SAUSA300_0358 – Putative 5-methyltetrahydrofolate--homocysteine methyltransferase in Staphylococcus aureus

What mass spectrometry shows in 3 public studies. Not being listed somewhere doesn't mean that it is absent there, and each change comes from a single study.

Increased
* cefazolin (16 µg/mL) vs untreated, in Staphylococcus aureus USA300 JE2 cultures in BHI broth: 4.4x (n=3)

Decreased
* 16 h vs 3 h of growth, in cells of Staphylococcus aureus USA300 LAC grown in TSB: 2.4x (n=4)
* growth on bovine serum vs growth on BHI, in Staphylococcus aureus JE2 (MRSA) cultures grown on agar: 1.5x (n=5)